## JEQ12_015193 – Alpha-galactosidase, Ovis aries

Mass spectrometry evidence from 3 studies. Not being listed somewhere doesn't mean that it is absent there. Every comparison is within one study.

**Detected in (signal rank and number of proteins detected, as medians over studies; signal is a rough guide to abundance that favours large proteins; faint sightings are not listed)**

• lymphatic muscle cells  no. 250 of 770 (1 study)
• liver  no. 1300 of 4800 (1 study)

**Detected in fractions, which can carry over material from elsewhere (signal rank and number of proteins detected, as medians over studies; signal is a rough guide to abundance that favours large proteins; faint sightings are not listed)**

• amniotic epithelial cells, microvesicle-depleted culture medium  no. 150 of 2100 (1 study)
• amniotic epithelial cells, culture medium  no. 280 of 2400 (1 study)